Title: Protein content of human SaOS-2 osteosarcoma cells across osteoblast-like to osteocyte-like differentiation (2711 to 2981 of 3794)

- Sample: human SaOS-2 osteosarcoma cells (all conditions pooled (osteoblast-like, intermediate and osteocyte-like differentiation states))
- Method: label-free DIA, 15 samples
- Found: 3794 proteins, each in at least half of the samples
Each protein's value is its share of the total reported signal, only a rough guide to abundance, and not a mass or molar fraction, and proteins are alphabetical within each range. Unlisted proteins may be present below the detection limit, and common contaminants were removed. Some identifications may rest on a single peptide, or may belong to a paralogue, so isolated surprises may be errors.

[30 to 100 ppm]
AACS [Q86V21]; AAR2 [Q9Y312]; ABHD16A [O95870]; ACAD8 [Q9UKU7]; ACTR5 [Q9H9F9]; ADAM15 [Q13444]; AFG2B [Q9BVQ7]; AGFG1 [P52594]; AKAP7 [O43687]; ALG13 [Q9NP73]; AP1S1 [P61966]; ARHGEF11 [O15085]; ARHGEF6 [Q15052].
ARIH2 [O95376]; ARNT [P27540]; ASS1 [P00966]; ATF7IP [Q6VMQ6]; BCL7C [Q8WUZ0]; BLTP3A [Q6BDS2]; BNIP1 [Q12981]; BORCS6 [Q96GS4]; BORCS7 [Q96B45]; BPHL [Q86WA6]; BRD8 [Q9H0E9]; BTD [P43251]; C1orf122 [Q6ZSJ8].
C1orf198 [Q9H425]; CASP2 [P42575]; CAVIN1 [Q6NZI2]; CBR4 [Q8N4T8]; CBX4 [O00257]; CCDC51 [Q96ER9]; CCDC97 [Q96F63]; CCN4 [O95388]; CCNYL1 [Q8N7R7]; CD70 [P32970]; CDC16 [Q13042]; CENPC [Q03188]; CENPK [Q9BS16].
CHCHD1 [Q96BP2]; CHUK [O15111]; CLIC5 [Q9NZA1]; CLMP [Q9H6B4]; CLPTM1 [O96005]; CNNM4 [Q6P4Q7]; CNOT10 [Q9H9A5]; COG6 [Q9Y2V7]; CRYBG1 [Q9Y4K1]; CTPS2 [Q9NRF8]; CWF19L1 [Q69YN2]; DAG1 [Q14118]; DAP [P51397].
DCAF16 [Q9NXF7]; DHRS3 [O75911]; DIDO1 [Q9BTC0]; DLX5 [P56178]; DNAJC17 [Q9NVM6]; DNAJC2 [Q99543]; DNAJC5 [Q9H3Z4]; DOCK1 [Q14185]; DPT [Q07507]; DPYD [Q12882]; DPYSL4 [O14531]; EI24 [O14681]; EIF2D [P41214].
ELF2 [Q15723]; ELOA [Q14241]; ELP2 [Q6IA86]; EMSY [Q7Z589]; EP400 [Q96L91]; ERCC3 [P19447]; ESS2 [Q96DF8]; EXOC1 [Q9NV70]; FAM210A [Q96ND0]; FARP2 [H7C3M7]; FAT3 [Q8TDW7]; FAT4 [Q6V0I7]; FBLIM1 [Q8WUP2].
FBXO11 [Q86XK2]; FUT11 [Q495W5]; GAK [O14976]; GEMIN6 [Q8WXD5]; GGA1 [Q9UJY5]; GLI2 [P10070]; GLT8D1 [Q68CQ7]; GLUL [P15104]; GNAZ [P19086]; GNL2 [Q13823]; GNPDA2 [Q8TDQ7]; GOLGA5 [Q8TBA6]; GPC6 [Q9Y625].
GRK2 [P25098]; GTF2H2/GTF2H2C [Q13888]; GTPBP1 [O00178]; HDDC2 [Q7Z4H3]; HDHD3 [Q9BSH5]; HECA [Q9UBI9]; HEG1 [Q9ULI3]; HMMR [O75330]; HTATIP2 [Q9BUP3]; HTRA2 [O43464]; HYPK [Q9NX55]; IBSP [P21815]; IGLL5 [B9A064].
ING1 [Q9UK53]; INTS13 [Q9NVM9]; INTS2 [Q9H0H0]; INTS3 [Q68E01]; INTS7 [Q9NVH2]; ITGA3 [P26006]; ITSN2 [Q9NZM3]; JUNB [P17275]; KCMF1 [Q9P0J7]; KDM2A [Q9Y2K7]; KIF14 [Q15058]; KLF13 [Q9Y2Y9]; KLF4 [O43474].
LAGE3 [Q14657]; LARP6 [Q9BRS8]; LIMD1 [Q9UGP4]; LRCH4 [O75427]; LRRC1 [Q9BTT6]; LRRC8A [Q8IWT6]; LRWD1 [Q9UFC0]; MAGEA2/MAGEA6 [P43356]; MAPKAPK2 [P49137]; MARCHF5 [Q9NX47]; MARS2 [Q96GW9]; MED13 [Q9UHV7]; MED29 [Q9NX70].
MEX3A [A1L020]; MEX3B [Q6ZN04]; MGAT1 [P26572]; MIA2 [Q96PC5]; MIEF1 [L0R8F8]; MPC2 [O95563]; MRPL16 [Q9NX20]; MRPS14 [O60783]; MRTFB [Q9ULH7]; MSL1 [Q68DK7]; MT-ND1 [P03886]; MTCH2 [Q9Y6C9]; MTRF1 [O75570].
MVB12B [Q9H7P6]; MYADM [Q96S97]; MYCBP2 [O75592]; NAA10 [P41227]; NAA30 [Q147X3]; NAXD [Q8IW45]; NCAM1 [A0A0D9SF30]; NIT2 [Q9NQR4]; NME3 [Q13232]; NOP53 [Q9NZM5]; NR2F6/NR2F1/NR2F2 [P10588]; NT5DC2 [Q9H857]; NUBP1 [P53384].
OAF [Q86UD1]; ORC3 [Q9UBD5]; PARD6B [Q9BYG5]; PARS2 [Q7L3T8]; PAXBP1 [Q9Y5B6]; PCCA [P05165]; PDE12 [Q6L8Q7]; PEX5 [P50542]; PHF10 [Q8WUB8]; PLCB3 [Q01970]; POLA1 [P09884]; POLR3A [O14802]; POLR3E [Q9NVU0].
POMP [Q9Y244]; POSTN [Q15063]; PPP1R13L [Q8WUF5]; PPP2R2D [Q66LE6]; PPT2 [A0A024RCX6]; PRKAB2 [O43741]; PRR12 [Q9ULL5]; PSPH [P78330]; PTER [Q96BW5]; PTGES [O14684]; PTGR3 [Q8N4Q0]; PTPN13 [Q12923]; PTRH1 [Q86Y79].
PVR [P15151]; PXN [P49023]; QRSL1 [Q9H0R6]; QSOX2 [Q6ZRP7]; RAB11FIP5 [A0A1B0GTL5]; RAB27A [P51159]; RASA3 [Q14644]; RBM28 [Q9NW13]; RCL1 [Q9Y2P8]; RDH14 [Q9HBH5]; RETREG3 [Q86VR2]; RFLNB [Q8N5W9]; RMND5A [Q9H871].
RNF113A [O15541]; RNPC3 [Q96LT9]; RRP7A [Q9Y3A4]; SEC24D [O94855]; SEPHS2 [Q99611]; SEPTIN5 [G3XAH0]; SGF29 [Q96ES7]; SHPK [Q9UHJ6]; SIPA1L1 [O43166]; SIPA1L3 [O60292]; SLC12A9 [Q9BXP2]; SLC35A2 [P78381]; SLC37A3 [Q8NCC5].
SLC39A14 [Q15043]; SLC8A1 [P32418]; SLFN11 [Q7Z7L1]; SNRPD1 [P62314]; SNX17 [Q15036]; SPATS2 [Q86XZ4]; SPEN [Q96T58]; SSH3 [Q8TE77]; STAG2 [Q8N3U4]; STX12 [Q86Y82]; STX6 [O43752]; STX8 [Q9UNK0]; SUOX [P51687].
SYAP1 [Q96A49]; SYMPK [Q92797]; TANC2 [Q9HCD6]; TAOK2 [Q9UL54]; TASOR [Q9UK61]; TBC1D15 [C9JA93]; TBC1D17 [Q9HA65]; TBCB [Q99426]; TBL2 [Q9Y4P3]; TDRKH [Q9Y2W6]; TGFB1I1 [O43294]; TIMELESS [Q9UNS1]; TIMM23 [O14925].
TMED8 [Q6PL24]; TMEM184C [Q9NVA4]; TMEM201 [Q5SNT2]; TMEM230 [Q96A57]; TNKS1BP1 [Q9C0C2]; TP53I11 [O14683]; TRABD [Q9H4I3]; TRADD [Q15628]; TRMT1 [Q9NXH9]; TSC2 [A0A2R8Y5F1]; TSC22D2 [O75157]; TSPYL5 [Q86VY4]; TST [Q16762].
TXLNG [Q9NUQ3]; UAP1 [Q16222]; UBAP2 [Q5T6F2]; UBE2C [O00762]; UBE2L6 [O14933]; UCHL3 [P15374]; UIMC1 [Q96RL1]; USP47 [Q96K76]; UTP3 [Q9NQZ2]; VKORC1L1 [Q8N0U8]; VPS11 [Q9H270]; VPS37C [A5D8V6]; VWA8 [A3KMH1].
WDR76 [Q9H967]; XPO7 [Q9UIA9]; YME1L1 [Q96TA2]; ZFYVE1 [Q9HBF4]; ZHX2 [Q9Y6X8]; ZNF143 [P52747]; ZNF24 [P17028]; ZNF428 [Q96B54]; ZNF687 [Q8N1G0]; ZNF706 [Q9Y5V0]; ZNF800 [Q2TB10].